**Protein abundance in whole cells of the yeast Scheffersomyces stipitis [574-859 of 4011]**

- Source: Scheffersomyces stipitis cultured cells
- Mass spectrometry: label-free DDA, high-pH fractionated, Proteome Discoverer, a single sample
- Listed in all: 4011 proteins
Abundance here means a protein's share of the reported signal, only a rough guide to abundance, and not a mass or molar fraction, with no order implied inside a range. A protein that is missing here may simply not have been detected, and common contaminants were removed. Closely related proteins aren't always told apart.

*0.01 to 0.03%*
- ADH5 (NAD/NADP dependent alcohol dehydrogenase)
- ADY2 (Accumulation of DYads)
- AFG3 (AAA+-type ATPase)
- AIP1 (Actin interacting protein 1)
- ALO1 (D-arabinono-1,4-lactone oxidase (ALO) (L-galactono-gamma-lactone oxidase))
- APE3.1 (Peptide hydrolase)
- ARC18 (Actin-related protein 2/3 complex subunit 3)
- ARC19 (Arp complex subunit)
- ARC35 (Arp2/3 complex 34 kDa subunit)
- ARG3 (Ornithine carbamoyltransferase)
- ARP3 (Actin-related protein)
- ATP17 (ATP synthase f chain, mitochondrial)
- ATP18 (Subunit i/j of mitochondrial ATP synthase)
- CBF5 (Nucleolar pseuduridine synthase and putative microtubule binding protein)
- CBR1 (NADH-cytochrome b5 reductase 1)
- CBR3 (NADH-cytochrome b5 reductase)
- CDC42 (Cell division control protein 42 homolog)
- CDR1 (Multidrug resistance protein)
- CP51 (Cytochrome P450 51 (CYPLI) (P450-LIA1) (Sterol 14-alpha demethylase) (Lanosterol 14-alpha demethylase) (P450-14DM))
- CPR6 (Peptidyl-prolyl cis-trans isomerase CPR6 (PPIase) (Rotamase))
- CYK1 (Cysteine synthase (CYSK1))
- DBP8 (ATP-dependent RNA helicase DBP8)
- DNP1 (Aspartyl aminopeptidase)
- DTR1 (Dityrosine transporter A(Acid, azole) Q(Quinidine) Resistance)
- ERG5 (Cytochrome P450)
- ERG9 (Farnesyl-diphosphate farnesyltransferase)
- ERP5 (Membrane protein)
- ETF1 (Electron transfer flavoprotein alpha-subunit)
- ETR2 (Mitochondrial trans-2-enoyl-CoA reductase 2)
- GDB1 (Glycogen debranching enzyme)
- GDI1 (Rab GDP dissociation inhibitor)
- GPD1 (Glycerol-3-phosphate dehydrogenase)
- GPX2 (Glutathione peroxidase)
- GVP32 (Golgi vesicle protein)
- HEM1 (5-aminolevulinate synthase)
- HMG1 (3-hydroxy-3-methylglutaryl coenzyme A reductase)
- IF4F1 (Eukaryotic initiation factor 4F subunit p150 (EIF4F p150) (EIF-4F p150) (MRNA cap-binding protein complex subunit p150))
- KEL2 (Protein involved in cell fusion and morphogenesis)
- LHS1 (Lumen HSP Seventy)
- MAE1 (Mitochondrial malate dehydrogenase)
- MAS2 (Mitochondrial processing peptidase alpha subunit, mitochondrial (Alpha-MPP))
- MCM4 (DNA helicase)
- MEU1 (S-methyl-5'-thioadenosine phosphorylase)
- MHR1 (Protein involved in mitochondrial homologous DNA recombination)
- NBM4 (NADH-ubiquinone oxidoreductase B14 subunit (Complex I-B14) (CI-B14))
- NIT1 (Nitrilase)
- NMA111 (Pro-apoptotic serine protease NMA111)
- NOP2 (Nucleolar RNA methyltransferase)
- NOP7 (Pescadillo homolog)
- NSP1 (Nucleoporin NSP1 (Nuclear pore protein NSP1) (Nucleoskeletal-like protein) (P110))
- NUFM (NADH-ubiquinone oxidoreductase)
- NUO17 (NADH dehydrogenase [ubiquinone] 1 alpha subcomplex subunit)
- NUP159 (Nuclear pore protein)
- OLE1 (Acyl-CoA desaturase)
- PAN1 (Actin cytoskeleton-regulatory complex protein PAN1)
- PCM1 (Phosphoacetylglucosamine mutase)
- PFY1 (Profilin)
- PHO8 (Alkaline phosphatase)
- PHR2 (1,3-beta-glucanosyltransferase)
- PICST_19189 (Cell division/GTP binding protein)
- PICST_28237 (Large ribosomal subunit protein uL23m)
- PICST_29756 (dynamin GTPase)
- PICST_30582 (Uncharacterized protein)
- PICST_30719 (NTF2 domain-containing protein)
- PICST_31029 (Acyl-coA-binding protein)
- PICST_32421 (L51_S25_CI-B8 domain-containing protein)
- PICST_32591 (E3 ubiquitin ligase complex SCF subunit)
- PICST_32888 (Fimbrin)
- PICST_35952 (Protein YOP1)
- PICST_36090 (Vacuolar aminopeptidase)
- PICST_37224 (Mitochondrial ribosomal large subunit protein)
- PICST_39968 (Large ribosomal subunit protein mL50)
- PICST_40963 (KRR1 small subunit processome component)
- PICST_41423 (Proteasome endopeptidase complex)
- PICST_41720 (Proteasome subunit beta)
- PICST_44644 (Complex I-B15)
- PICST_44820 (Small ribosomal subunit protein mS29)
- PICST_45065 (Aminotran_1_2 domain-containing protein)
- PICST_49885 (MICOS complex subunit MIC12)
- PICST_53825 (Uncharacterized protein)
- PICST_55136 (Proteasome endopeptidase complex)
- PICST_56797 (Transmembrane GTPase)
- PICST_58858 (Uncharacterized protein)
- PICST_60748 (Uncharacterized protein)
- PICST_61997 (Cell division control protein 12)
- PICST_62437 (Actin-related protein 2/3 complex subunit)
- PICST_62940 (Mitochondrial ribosomal protein of the large subunit)
- PICST_63922 (Proteasome endopeptidase complex)
- PICST_64277 (37S ribosomal protein S28, mitochondrial)
- PICST_65232 (Peroxiredoxin)
- PICST_65396 (Uncharacterized protein)
- PICST_65421 (General negative regulator of transcription subunit 1)
- PICST_65602 (E3 ubiquitin-protein ligase)
- PICST_65879 (Synaptobrevin homolog YKT6)
- PICST_65920 (Putative metalloprotease)
- PICST_66088 (Uncharacterized protein)
- PICST_66296 (Hypothetical serine-rich protein)
- PICST_67240 (AMPK1_CBM domain-containing protein)
- PICST_67325 (Uncharacterized protein)
- PICST_67720 (Uncharacterized protein)
- PICST_67925 (Nucleolar shuttling protein with an RNA recognition motif)
- PICST_68531 (Uncharacterized protein)
- PICST_70510 (Metal resistance protein YCF1)
- PICST_70878 (Nuclear transport factor 2)
- PICST_72662 (NET domain-containing protein)
- PICST_72886 (Uncharacterized protein)
- PICST_73625 (Transcription factor)
- PICST_76226 (NADH-ubiquinone oxidoreductase)
- PICST_76246 (Ribosomal protein L37)
- PICST_76983 (Prohibitin)
- PICST_77954 (NADH dehydrogenase [ubiquinone] 1 alpha subcomplex subunit 1)
- PICST_79236 (NADH dehydrogenase I beta subcomplex 9)
- PICST_79554 (60S ribosomal protein L17, mitochondrial)
- PICST_80064 (UBIQUITIN_CONJUGAT_2 domain-containing protein)
- PICST_80880 (GTPase-activating protein)
- PICST_80919 (Required for 60S ribosomal subunit biogenesis)
- PICST_81383 (Phosphatase PP2A regulatory subunit A/Splicing factor 3B subunit 1-like HEAT repeat domain-containing protein)
- PICST_81390 (26S proteasome regulatory subunit RPN2)
- PICST_81403 (Proteasome endopeptidase complex)
- PICST_82538 (NADH-ubiquinone oxidoreductase)
- PICST_85246 (Rab proteins geranylgeranyltransferase component A)
- PICST_85298 (CRAL-TRIO domain-containing protein)
- PICST_85399 (Eukaryotic translation initiation factor 3 subunit H)
- PICST_85423 (Glucose-6-phosphate 1-epimerase)
- PICST_85539 (Protoplast secreted protein 2)
- PICST_85740 (MARVEL domain-containing protein)
- PICST_86741 (Chromosome region maintenance protein 1)
- PICST_86762 (Acidic ribosomal protein P2B)
- PICST_87203 (Protein transport protein SEC61 gamma subunit)
- PICST_88690 (Eukaryotic translation initiation factor 2A)
- PICST_89414 (PCI domain-containing protein)
- PICST_90266 (DUF1682-domain-containing protein)
- PKH1 (Serine/threonine protein kinase)
- PMT2 (Phospho Mannno Transferase dolichyl-P-mannose-protein mannosyltransferase)
- PPL1 (Deoxyhypusine hydroxylase)
- PRA1 (PRA1 family protein)
- PRS1 (Ribose-phosphate pyrophosphokinase)
- PRS4 (26S protease regulatory subunit 4-like protein)
- PUF6 (Puf family RNA-binding protein Translation, ribosomal structure and biogenesis)
- PUP1 (20S proteasome, regulatory subunit beta type PSMB7/PSMB10/PUP1)
- QOR1 (Quinone oxidoreductase)
- RAD23 (Nucleotide excision repair protein (Ubiquitin-like protein))
- RBF1 (Transcription factor RBF1 (RPG-box-binding factor) (Repressor-activator protein 1))
- RCA1 (Mitochondrial respiratory chain complexes assembly protein RCA1 (TAT-binding homolog 12))
- RFA1 (Replication protein A subunit)
- RPO31 (DNA-directed RNA polymerase subunit)
- RPT5 (26S proteasome regulatory subunit)
- RSC8 (Eighth largest subunit of RSC)
- RSM24 (37S ribosomal protein S24, mitochondrial)
- RT09 (Mitochondrial ribosomal protein S9)
- SDH6 (Succinate dehydrogenase)
- SEC23 (Protein transport protein SEC23)
- SEC4 (GTP-binding protein)
- SEC6 (Exocyst complex subunit)
- SEC61 (Protein transport protein SEC61 alpha subunit)
- SEC63 (Translocation protein (NPL1 protein))
- SIN3 (Transcription regulatory protein)
- SNA1 (Aries arylalkylamine N-acetyltransferase)
- SNF12 (Subunit of SWI/SNF transcription activation complex)
- SPA2 (Spindle pole antigen)
- SRP1 (Importin subunit alpha)
- SRP72 (Signal recognition particle subunit SRP72)
- SSH1 (Protein involved in co-translational pathway of protein transport)
- STH1 (Nuclear protein STH1/NPS1 (Chromatin structure remodeling complex protein STH1) (SNF2 homolog))
- STM2 (Stomatin family protein)
- TIF6 (Eukaryotic translation initiation factor 6)
- UAP1 (UDP-N-acetylglucosamine pyrophosphorylase)
- URA5 (Orotate phosphoribosyltransferase)
- URA6 (Uridylate kinase)
- UTP10 (U3 small nucleolar RNA-associated protein 10)
- WBP1 (Dolichyl-diphosphooligosaccharide--protein glycosyltransferase subunit WBP1)
- XYC2 (Putative xylanase/chitin deacetylase)
- YHB1 (Flavohemoglobin)
- YHM2 (Mitochondrial carrier protein)
- ZPR1 (Nucleolar zinc-finger protein)

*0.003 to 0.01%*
- APL2 (AP complex subunit beta)
- APR1 (Aspartic proteinase)
- ARA1 (D-arabinose dehydrogenase)
- ARP2 (Actin-related protein 2)
- ARP4 (Actin-related protein)
- AUT1 (Arabinose-proton symporter (Arabinose transporter))
- BAP31 (Receptor-associated protein)
- BCY1 (cAMP-dependent protein kinase regulatory subunit)
- BNA6 (Nicotinate-nucleotide pyrophosphorylase [carboxylating])
- BOI2 (RHO protein signal transduction)
- CAD2 (Coumarine and phenylpropanoid biosynthesis)
- CGA1 (Glucoamylase 1 (Glucan 1,4-alpha-glucosidase) (1,4-alpha-D-glucan glucohydrolase))
- CHD1 (Transcriptional regulator)
- CRC1 (Mitochondrial carnitine carrier)
- CTR9 (Protein required for normal CLN1 and CLN2 G1 cyclin expression)
- DBP3 (ATP-dependent RNA helicase DBP3)
- EBP2 (EBNA1-binding protein homolog)
- EHO3 (3-hydroxyisobutyryl-CoA hydrolase, mitochondrial)
- ENP1 (Bystin-family protein putative nuclear protein)
- ERB1 (Ribosome biogenesis protein ERB1)
- ETF4 (ETF-ubiquinone oxidoreductase)
- FUM1 (Fumarase)
- GCR3 (GCR3 protein)
- GET3 (ATPase GET3)
- GHC1 (GTP cyclohydrolase I (GTP-CH-I))
- HAT2 (Histone acetyltransferase subunit)
- IDI1 (Isopentenyl diphosphate:dimethylallyl diphosphate isomerase (IPP isomerase))
- LCB2 (Palmitoyl transferase)
- MAP1 (Methionine aminopeptidase)
- MCM3 (DNA helicase)
- MGM1 (Mitochondrial dynamin-like GTPase)
- MRPL35 (Mitochondrial ribosomal protein MRPL35 (YmL35))
- MRPL4 (Large ribosomal subunit protein uL29m)
- MSN4 (Zf-C2H2 Zinc finger, C2H2 type)
- NOC2 (Nucleolar Complex 2 protein)
- NUO1 (Mitochondrial complex I NUIM TYKY subunit (Proton translocation))
- NUO20 (NADH-ubiquinone oxidoreductase)
- NUP4 (Nuclear pore protein)
- OSH6 (Oxysterol binding protein-like protein OBPa)
- PDC2 (Pyruvate decarboxylase)
- PHO87 (Phosphate permease)
- PICST_13387 (Peptidyl-prolyl cis-trans isomerase)
- PICST_25920 (RRM domain-containing protein)
- PICST_28707 (Uncharacterized protein)
- PICST_28889 (CP-type G domain-containing protein)
- PICST_30129 (Assembly of mitochondrial respiratory complexes)
- PICST_30355 (TFIIS N-terminal domain-containing protein)
- PICST_37814 (MICOS complex subunit)
- PICST_38238 (zf-Tim10_DDP domain-containing protein)
- PICST_41351 (Uncharacterized protein)
- PICST_42198 (LisH domain-containing protein)
- PICST_43496 (54S ribosomal protein L24, mitochondrial)
- PICST_44586 (Ras-like protein 1)
- PICST_45484 (DNA-directed RNA polymerase II regulator)
- PICST_46600 (TPR_REGION domain-containing protein)
- PICST_49723 (Phosphoadenosine phosphosulfate reductase)
- PICST_50481 (Mitochondrial S4 ribosomal protein)
- PICST_50804 (Cytoskeleton structure, endocytosis, cell fusion protein)
- PICST_53701 (RNase III domain-containing protein)
- PICST_55763 (Proteasome subunit beta)
- PICST_60752 (Arginine biosynthesis bifunctional protein ArgJ, mitochondrial)
- PICST_61312 (Glucose/ribitol dehydrogenase)
- PICST_61383 (Proteasome endopeptidase complex)
- PICST_62165 (Rhodanese domain-containing protein)
- PICST_63063 (Replication factor A protein 3)
- PICST_63174 (Coatomer subunit epsilon)
- PICST_67177 (Cytoskeletal binding and regulatory protein)
- PICST_69039 (GOLD domain-containing protein)
- PICST_71737 (Folylpolyglutamate synthase)
- PICST_72098 (Oxysterol-binding protein)
- PICST_72313 (Dolichyl-phosphate-mannose--protein mannosyltransferase)
- PICST_76301 (Nuclear pore protein)
- PICST_78867 (PCI domain-containing protein)
- PICST_79198 (Very-long-chain 3-oxoacyl-CoA reductase)
- PICST_80108 (Uncharacterized protein)
- PICST_81215 (Protein kinase C)
- PICST_81272 (NADH dehydrogenase [ubiquinone] iron-sulfur protein 5)
- PICST_82713 (Proteasome endopeptidase complex)
- PICST_84157 (SUI1 domain-containing protein)
- PICST_87497 (Unnamed protein product)
- PICST_9166 (Mitochondrial import inner membrane translocase subunit TIM16)
- PIM1 (Lon protease homolog, mitochondrial)
- PRB2 (Vacuolar protease B)
- PRP20 (Pheromone response pathway)
- PRS5 (Phosphoribosylpyrophosphate synthetase)
- PRX1 (Peroxiredoxin)
- PUF3 (Translational repressor Pumilio/PUF3 and related RNA-binding proteins (Puf superfamily))
- QCR8 (Ubiquinol-cytochrome-c reductase chain VIII)
- RNR2 (Small subunit of ribonucleotide reductase)
- RPA49 (RNA polymerase I alpha subunit)
- RPT3 (26S proteasome regulatory subunit)
- SAM50 (SAM50-like protein)
- SDS23 (Protein SDS23)
- SEC13 (Protein transport protein SEC13)
- SMY2 (Kinesin-like protein)
- SOD3.2 (Superoxide dismutase)
- STE24 (CAAX prenyl protease)
- STO1 (Alternative oxidase, mitochondrial)
- STT3 (Oligosaccharyl transferase subunit)
- SVF1 (Protein involved in the diauxic switch)
- THR1 (Homoserine kinase)
- TRP4 (Anthranilate phosphoribosyltransferase)
- TRR1 (Thioredoxin reductase)
- UBP6 (Ubiquitin carboxyl-terminal hydrolase)
- URA3 (Orotidine 5'-phosphate decarboxylase)
- URA4 (Dihydroorotase)
- VMA10 (V-type proton ATPase subunit G)
- VMA5 (V-type proton ATPase subunit C)
- XPA1 (X-Pro aminopeptidase)
- YNN2 (RNA cytidine acetyltransferase)
- ZTA1 (NADPH:quinone reductase)